**Steroid hormones measured in the liver of pregnant Sprague-Dawley rats on a control diet**

Livers from pregnant Sprague-Dawley rats on a control diet were homogenised in methanol and water and analysed for a panel of steroid hormones by targeted UPLC-MS/MS. The liver does not make these hormones de novo but takes them up from blood and inactivates them, so its content reflects circulation and hepatic metabolism.

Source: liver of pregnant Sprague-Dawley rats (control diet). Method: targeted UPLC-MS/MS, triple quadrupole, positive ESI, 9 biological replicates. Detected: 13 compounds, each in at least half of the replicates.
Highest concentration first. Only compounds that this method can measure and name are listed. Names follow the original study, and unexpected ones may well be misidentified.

1. Pregnenolone
2. 17-Hydroxypregnenolone
3. Corticosterone or 11-Deoxycorticosterone
4. Progesterone
5. Estradiol
6. Estrone
7. Dehydroepiandrosterone
8. Aldosterone
9. 11-Deoxycorticosterone
10. Testosterone
11. Cortexolone
12. 17-Hydroxyprogesterone
13. Cortisone

Pregnenolone and 17-hydroxypregnenolone lead this liver profile, ahead of corticosterone (reported jointly with 11-deoxycorticosterone) and progesterone. Estradiol and estrone are also prominent, consistent with the high estrogen load of pregnancy. Only a fixed panel of steroids was measured.